Ak3 (GTP:AMP phosphotransferase AK3, mitochondrial) in Cricetulus griseus

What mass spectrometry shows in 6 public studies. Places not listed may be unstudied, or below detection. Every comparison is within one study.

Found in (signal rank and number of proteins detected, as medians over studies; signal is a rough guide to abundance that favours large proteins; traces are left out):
  CHO-K1GS cells: rank 280 of 4700 (1 study)
  CHO-K1 cells: rank 720 of 4400 (3 studies, 400 to 1700)
  CHO cells: rank 610 of 1200 (1 study)

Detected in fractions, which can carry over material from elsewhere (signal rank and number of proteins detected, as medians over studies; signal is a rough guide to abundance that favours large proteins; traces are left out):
  CHO cells, subcellular fractions pooled: rank 660 of 4600 (1 study)

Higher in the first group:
  CHO-K1 suspension cells from bioreactor cultures; late death phase vs logarithmic phase: 9.3-fold (n=2)